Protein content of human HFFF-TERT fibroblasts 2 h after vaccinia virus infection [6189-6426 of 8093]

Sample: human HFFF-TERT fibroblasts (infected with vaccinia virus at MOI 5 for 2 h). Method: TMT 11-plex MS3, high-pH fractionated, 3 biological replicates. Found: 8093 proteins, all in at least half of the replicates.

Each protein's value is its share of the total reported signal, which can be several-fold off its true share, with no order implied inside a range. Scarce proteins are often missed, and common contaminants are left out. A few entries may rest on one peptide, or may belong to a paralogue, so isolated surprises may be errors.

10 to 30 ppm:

| Gene name | Protein | Organism |
| --- | --- | --- |
| ABRAXAS1 | BRCA1-A complex subunit Abraxas 1 | Homo sapiens |
| ACOT8 | Acyl-coenzyme A thioesterase 8 | Homo sapiens |
| ACTR8 | Actin-related protein 8 | Homo sapiens |
| ADAMTS7 | A disintegrin and metalloproteinase with thrombospondin motifs 7 | Homo sapiens |
| ADARB1 | Double-stranded RNA-specific editase 1 | Homo sapiens |
| AGGF1 | Angiogenic factor with G patch and FHA domains 1 | Homo sapiens |
| AHR | Aryl hydrocarbon receptor | Homo sapiens |
| ALAS1 | 5-aminolevulinate synthase, non-specific, mitochondrial | Homo sapiens |
| ALDH1A2 | Retinal dehydrogenase 2 | Homo sapiens |
| ALG9 | Alpha-1,2-mannosyltransferase ALG9 | Homo sapiens |
| AMPD3 | AMP deaminase 3 | Homo sapiens |
| ANAPC2 | Anaphase-promoting complex subunit 2 | Homo sapiens |
| ANK3 | Ankyrin-3 | Homo sapiens |
| ANKRD40 | Ankyrin repeat domain-containing protein 40 | Homo sapiens |
| AP4B1 | AP-4 complex subunit beta-1 | Homo sapiens |
| AR | Androgen receptor | Homo sapiens |
| ARHGAP22 | Rho GTPase-activating protein 22 | Homo sapiens |
| ARL14EP | ARL14 effector protein | Homo sapiens |
| ATAD2B | ATPase family AAA domain-containing protein 2B | Homo sapiens |
| ATG2A | Autophagy-related protein 2 homolog A | Homo sapiens |
| ATN1 | Atrophin-1 | Homo sapiens |
| ATP8B1 | Phospholipid-transporting ATPase IC | Homo sapiens |
| B3GALT6 | Beta-1,3-galactosyltransferase 6 | Homo sapiens |
| B4GALT7 | Beta-1,4-galactosyltransferase 7 | Homo sapiens |
| BANP | Protein BANP | Homo sapiens |
| BCL7A | B-cell CLL/lymphoma 7 protein family member A | Homo sapiens |
| BICRA | BRD4-interacting chromatin-remodeling complex-associated protein | Homo sapiens |
| BIN3 | Bridging integrator 3 | Homo sapiens |
| BNIP2 | BCL2/adenovirus E1B 19 kDa protein-interacting protein 2 | Homo sapiens |
| BRF1 | Transcription factor IIIB 90 kDa subunit | Homo sapiens |
| C1GALT1C1 | C1GALT1-specific chaperone 1 | Homo sapiens |
| C2CD2 | C2 domain-containing protein 2 | Homo sapiens |
| CAB39L | Calcium-binding protein 39-like | Homo sapiens |
| CAMK1D | Calcium/calmodulin-dependent protein kinase type 1D | Homo sapiens |
| CCDC167 | Coiled-coil domain-containing protein 167 | Homo sapiens |
| CCNY | Cyclin-Y | Homo sapiens |
| CCSER2 | Serine-rich coiled-coil domain-containing protein 2 | Homo sapiens |
| CDK8 | Cyclin-dependent kinase 8 | Homo sapiens |
| CDKN1A | Cyclin-dependent kinase inhibitor 1 | Homo sapiens |
| CENPM | Centromere protein M | Homo sapiens |
| CEP120 | Centrosomal protein of 120 kDa | Homo sapiens |
| CEP57 | Centrosomal protein of 57 kDa | Homo sapiens |
| CETN3 | Centrin-3 | Homo sapiens |
| CGN | Cingulin | Homo sapiens |
| CINP | Cyclin-dependent kinase 2-interacting protein | Homo sapiens |
| CLEC11A | C-type lectin domain family 11 member A | Homo sapiens |
| CLSTN1 | Calsyntenin-1 | Homo sapiens |
| CMTM3 | CKLF-like MARVEL transmembrane domain-containing protein 3 | Homo sapiens |
| CNNM4 | Metal transporter CNNM4 | Homo sapiens |
| CNOT8 | CCR4-NOT transcription complex subunit 8 | Homo sapiens |
| CPAP | Centrosomal P4.1-associated protein | Homo sapiens |
| CREB3L1 | Cyclic AMP-responsive element-binding protein 3-like protein 1 | Homo sapiens |
| CROCC2 | Ciliary rootlet coiled-coil protein 2 | Homo sapiens |
| CRYL1 | Lambda-crystallin homolog | Homo sapiens |
| CST3 | Cystatin-C | Homo sapiens |
| DAGLB | Diacylglycerol lipase-beta | Homo sapiens |
| DCBLD2 | Discoidin, CUB and LCCL domain-containing protein 2 | Homo sapiens |
| DHDDS | Dehydrodolichyl diphosphate synthase complex subunit DHDDS | Homo sapiens |
| DHX40 | Probable ATP-dependent RNA helicase DHX40 | Homo sapiens |
| DIS3L | DIS3-like exonuclease 1 | Homo sapiens |
| DNAL1 | Dynein axonemal light chain 1 | Homo sapiens |
| EAPP | E2F-associated phosphoprotein | Homo sapiens |
| ELAVL4 | ELAV-like protein 4 | Homo sapiens |
| ELMO1 | Engulfment and cell motility protein 1 | Homo sapiens |
| EPB41L3 | Band 4.1-like protein 3 | Homo sapiens |
| EPC1 | Enhancer of polycomb homolog 1 | Homo sapiens |
| ERF | ETS domain-containing transcription factor ERF | Homo sapiens |
| FAIM | Fas apoptotic inhibitory molecule 1 | Homo sapiens |
| FAM118A | Protein FAM118A | Homo sapiens |
| FAM171A1 | Protein FAM171A1 | Homo sapiens |
| FAM83D | Protein FAM83D | Homo sapiens |
| FASTKD5 | FAST kinase domain-containing protein 5, mitochondrial | Homo sapiens |
| FOXJ2 | Forkhead box protein J2 | Homo sapiens |
| FRS2 | Fibroblast growth factor receptor substrate 2 | Homo sapiens |
| FZD2 | Frizzled-2 | Homo sapiens |
| GALNT3 | Polypeptide N-acetylgalactosaminyltransferase 3 | Homo sapiens |
| GFER | FAD-linked sulfhydryl oxidase ALR | Homo sapiens |
| GINS1 | DNA replication complex GINS protein PSF1 | Homo sapiens |
| GLT8D2 | Glycosyltransferase 8 domain-containing protein 2 | Homo sapiens |
| GSE1 | Genetic suppressor element 1 | Homo sapiens |
| GSTT2 | Glutathione S-transferase theta-2 | Homo sapiens |
| HDAC3 | Histone deacetylase 3 | Homo sapiens |
| HERPUD1 | Homocysteine-responsive endoplasmic reticulum-resident ubiquitin-like domain member 1 protein | Homo sapiens |
| HMGXB4 | HMG domain-containing protein 4 | Homo sapiens |
| HPS6 | BLOC-2 complex member HPS6 | Homo sapiens |
| IFT22 | Intraflagellar transport protein 22 homolog | Homo sapiens |
| IGFBP6 | Insulin-like growth factor-binding protein 6 | Homo sapiens |
| IGFN1 | Immunoglobulin-like and fibronectin type III domain-containing protein 1 | Homo sapiens |
| ING4 | Inhibitor of growth protein 4 | Homo sapiens |
| IRAK1 | Interleukin-1 receptor-associated kinase 1 | Homo sapiens |
| ISOC1 | Isochorismatase domain-containing protein 1 | Homo sapiens |
| ITPKB | Inositol-trisphosphate 3-kinase B | Homo sapiens |
| JADE1 | Protein Jade-1 | Homo sapiens |
| KATNA1 | Katanin p60 ATPase-containing subunit A1 | Homo sapiens |
| KATNB1 | Katanin p80 WD40 repeat-containing subunit B1 | Homo sapiens |
| KCTD18 | BTB/POZ domain-containing protein KCTD18 | Homo sapiens |
| KDELR3 | ER lumen protein-retaining receptor 3 | Homo sapiens |
| KDM6A | Lysine-specific demethylase 6A | Homo sapiens |
| KIAA2013 | Uncharacterized protein KIAA2013 | Homo sapiens |
| KLHL42 | Kelch-like protein 42 | Homo sapiens |
| KNSTRN | Small kinetochore-associated protein | Homo sapiens |
| KXD1 | KxDL motif-containing protein 1 | Homo sapiens |
| LGALS3BP | Galectin-3-binding protein | Homo sapiens |
| LMF1 | Lipase maturation factor 1 | Homo sapiens |
| LPAR1 | Lysophosphatidic acid receptor 1 | Homo sapiens |
| LRP10 | Low-density lipoprotein receptor-related protein 10 | Homo sapiens |
| LSM5 | U6 snRNA-associated Sm-like protein LSm5 | Homo sapiens |
| LTBP2 | Latent-transforming growth factor beta-binding protein 2 | Homo sapiens |
| LY75 | Lymphocyte antigen 75 | Homo sapiens |
| LYSMD3 | LysM and putative peptidoglycan-binding domain-containing protein 3 | Homo sapiens |
| LZTS1 | Leucine zipper putative tumor suppressor 1 | Homo sapiens |
| MAFF | Transcription factor MafF | Homo sapiens |
| MAN2C1 | Alpha-mannosidase 2C1 | Homo sapiens |
| MED6 | Mediator of RNA polymerase II transcription subunit 6 | Homo sapiens |
| MICU2 | Calcium uptake protein 2, mitochondrial | Homo sapiens |
| MLLT11 | Protein AF1q | Homo sapiens |
| MLST8 | Target of rapamycin complex subunit LST8 | Homo sapiens |
| MLYCD | Malonyl-CoA decarboxylase, mitochondrial | Homo sapiens |
| MPC2 | Mitochondrial pyruvate carrier 2 | Homo sapiens |
| MRGPRF | Mas-related G-protein coupled receptor member F | Homo sapiens |
| MRPL18 | Large ribosomal subunit protein uL18m | Homo sapiens |
| MRPL34 | Large ribosomal subunit protein bL34m | Homo sapiens |
| MRPL42 | Large ribosomal subunit protein mL42 | Homo sapiens |
| MRPS14 | Small ribosomal subunit protein uS14m | Homo sapiens |
| MSI1 | RNA-binding protein Musashi homolog 1 | Homo sapiens |
| MYADM | Myeloid-associated differentiation marker | Homo sapiens |
| NABP2 | SOSS complex subunit B1 | Homo sapiens |
| NDUFA11 | NADH dehydrogenase [ubiquinone] 1 alpha subcomplex subunit 11 | Homo sapiens |
| NFATC3 | Nuclear factor of activated T-cells, cytoplasmic 3 | Homo sapiens |
| NHLRC3 | NHL repeat-containing protein 3 | Homo sapiens |
| NLRX1 | NLR family member X1 | Homo sapiens |
| NME3 | Nucleoside diphosphate kinase 3 | Homo sapiens |
| NOL12 | Nucleolar protein 12 | Homo sapiens |
| NRF1 | Nuclear respiratory factor 1 | Homo sapiens |
| NUDT12 | NAD-capped RNA hydrolase NUDT12 | Homo sapiens |
| NUDT3 | Diphosphoinositol polyphosphate phosphohydrolase 1 | Homo sapiens |
| NUP43 | Nucleoporin Nup43 | Homo sapiens |
| OLFML3 | Olfactomedin-like protein 3 | Homo sapiens |
| OPG051 | Protein OPG051 | Vaccinia virus |
| ORC1 | Origin recognition complex subunit 1 | Homo sapiens |
| PCTP | Phosphatidylcholine transfer protein | Homo sapiens |
| PEDS1 | Plasmanylethanolamine desaturase 1 | Homo sapiens |
| PGGT1B | Geranylgeranyl transferase type-1 subunit beta | Homo sapiens |
| PITPNC1 | Cytoplasmic phosphatidylinositol transfer protein 1 | Homo sapiens |
| PLCL2 | Inactive phospholipase C-like protein 2 | Homo sapiens |
| PLGRKT | Plasminogen receptor (KT) | Homo sapiens |
| PLS1 | Plastin-1 | Homo sapiens |
| PLXNA2 | Plexin-A2 | Homo sapiens |
| POLE4 | DNA polymerase epsilon subunit 4 | Homo sapiens |
| POLI | DNA polymerase iota | Homo sapiens |
| POLR2J | DNA-directed RNA polymerase II subunit RPB11-a | Homo sapiens |
| POLR3F | DNA-directed RNA polymerase III subunit RPC6 | Homo sapiens |
| POU2F2 | POU domain, class 2, transcription factor 2 | Homo sapiens |
| PPP2R5B | Serine/threonine-protein phosphatase 2A 56 kDa regulatory subunit beta isoform | Homo sapiens |
| PPP3CC | Serine/threonine-protein phosphatase 2B catalytic subunit gamma isoform | Homo sapiens |
| PRKAG2 | 5'-AMP-activated protein kinase subunit gamma-2 | Homo sapiens |
| PRKD2 | Serine/threonine-protein kinase D2 | Homo sapiens |
| PRUNE1 | Exopolyphosphatase PRUNE1 | Homo sapiens |
| PSMB9 | Proteasome subunit beta type-9 | Homo sapiens |
| PTDSS1 | Phosphatidylserine synthase 1 | Homo sapiens |
| PTGR3 | Prostaglandin reductase 3 | Homo sapiens |
| PYCARD | Apoptosis-associated speck-like protein containing a CARD | Homo sapiens |
| R3HCC1 | R3H and coiled-coil domain-containing protein 1 | Homo sapiens |
| RABIF | Guanine nucleotide exchange factor MSS4 | Homo sapiens |
| RANBP10 | Ran-binding protein 10 | Homo sapiens |
| RBL1 | Retinoblastoma-like protein 1 | Homo sapiens |
| RCHY1 | RING finger and CHY zinc finger domain-containing protein 1 | Homo sapiens |
| RDH13 | Retinol dehydrogenase 13 | Homo sapiens |
| REL | Proto-oncogene c-Rel | Homo sapiens |
| RNPC3 | RNA-binding region-containing protein 3 | Homo sapiens |
| RPP25 | Ribonuclease P protein subunit p25 | Homo sapiens |
| SAMTOR | S-adenosylmethionine sensor upstream of mTORC1 | Homo sapiens |
| SAYSD1 | SAYSvFN domain-containing protein 1 | Homo sapiens |
| SCAND1 | SCAN domain-containing protein 1 | Homo sapiens |
| SECISBP2 | Selenocysteine insertion sequence-binding protein 2 | Homo sapiens |
| SELENOK | Selenoprotein K | Homo sapiens |
| SENP5 | Sentrin-specific protease 5 | Homo sapiens |
| SETD1B | Histone-lysine N-methyltransferase SETD1B | Homo sapiens |
| SHB | SH2 domain-containing adapter protein B | Homo sapiens |
| SLC12A5 | Solute carrier family 12 member 5 | Homo sapiens |
| SLC19A1 | Reduced folate transporter | Homo sapiens |
| SLC25A15 | Mitochondrial ornithine transporter 1 | Homo sapiens |
| SLC35C1 | GDP-fucose transporter 1 | Homo sapiens |
| SLC43A3 | Equilibrative nucleobase transporter 1 | Homo sapiens |
| SLC5A3 | Sodium/myo-inositol cotransporter | Homo sapiens |
| SMIM13 | Small integral membrane protein 13 | Homo sapiens |
| SMYD5 | Protein-lysine N-trimethyltransferase SMYD5 | Homo sapiens |
| SNX14 | Sorting nexin-14 | Homo sapiens |
| SPOCK1 | Testican-1 | Homo sapiens |
| SS18 | Protein SSXT | Homo sapiens |
| SSBP4 | Single-stranded DNA-binding protein 4 | Homo sapiens |
| STARD4 | StAR-related lipid transfer protein 4 | Homo sapiens |
| STOML1 | Stomatin-like protein 1 | Homo sapiens |
| STRBP | Spermatid perinuclear RNA-binding protein | Homo sapiens |
| STX3 | Syntaxin-3 | Homo sapiens |
| STXBP6 | Syntaxin-binding protein 6 | Homo sapiens |
| SUCO | SUN domain-containing ossification factor | Homo sapiens |
| SVEP1 | Sushi, von Willebrand factor type A, EGF and pentraxin domain-containing protein 1 | Homo sapiens |
| SZT2 | KICSTOR complex protein SZT2 | Homo sapiens |
| TANGO2 | Transport and Golgi organization protein 2 homolog | Homo sapiens |
| TBC1D1 | TBC1 domain family member 1 | Homo sapiens |
| TCEAL1 | Transcription elongation factor A protein-like 1 | Homo sapiens |
| TENT5A | Terminal nucleotidyltransferase 5A | Homo sapiens |
| TFEB | Transcription factor EB | Homo sapiens |
| THNSL1 | Threonine synthase-like 1 | Homo sapiens |
| THTPA | Thiamine-triphosphatase | Homo sapiens |
| TIMMDC1 | Complex I assembly factor TIMMDC1, mitochondrial | Homo sapiens |
| TIMP1 | Metalloproteinase inhibitor 1 | Homo sapiens |
| TK2 | Thymidine kinase 2, mitochondrial | Homo sapiens |
| TMCO6 | Transmembrane and coiled-coil domain-containing protein 6 | Homo sapiens |
| TMEM126A | Transmembrane protein 126A | Homo sapiens |
| TMEM185B | Transmembrane protein 185B | Homo sapiens |
| TMLHE | Trimethyllysine dioxygenase, mitochondrial | Homo sapiens |
| TMUB2 | Transmembrane and ubiquitin-like domain-containing protein 2 | Homo sapiens |
| TONSL | Tonsoku-like protein | Homo sapiens |
| TOR3A | Torsin-3A | Homo sapiens |
| TSPAN3 | Tetraspanin-3 | Homo sapiens |
| TTC33 | Tetratricopeptide repeat protein 33 | Homo sapiens |
| TUBE1 | Tubulin epsilon chain | Homo sapiens |
| TULP3 | Tubby-related protein 3 | Homo sapiens |
| TYW5 | tRNA wybutosine-synthesizing protein 5 | Homo sapiens |
| UBN2 | Ubinuclein-2 | Homo sapiens |
| UNG | Uracil-DNA glycosylase | Homo sapiens |
| UNKL | Putative E3 ubiquitin-protein ligase UNKL | Homo sapiens |
| UQCRQ | Cytochrome b-c1 complex subunit 8 | Homo sapiens |
| USP1 | Ubiquitin carboxyl-terminal hydrolase 1 | Homo sapiens |
| VEGFC | Vascular endothelial growth factor C | Homo sapiens |
| VEPH1 | Ventricular zone-expressed PH domain-containing protein homolog 1 | Homo sapiens |
| VGLL4 | Transcription cofactor vestigial-like protein 4 | Homo sapiens |
| WFDC1 | WAP four-disulfide core domain protein 1 | Homo sapiens |
| WWP1 | NEDD4-like E3 ubiquitin-protein ligase WWP1 | Homo sapiens |
| ZER1 | Protein zer-1 homolog | Homo sapiens |
| ZGPAT | Zinc finger CCCH-type with G patch domain-containing protein | Homo sapiens |
| ZNF217 | Zinc finger protein 217 | Homo sapiens |
| ZNF24 | Zinc finger protein 24 | Homo sapiens |
| ZNF460 | Zinc finger protein 460 | Homo sapiens |
| ZNG1C | Zinc-regulated GTPase metalloprotein activator 1C | Homo sapiens |
| ZNHIT2 | Zinc finger HIT domain-containing protein 2 | Homo sapiens |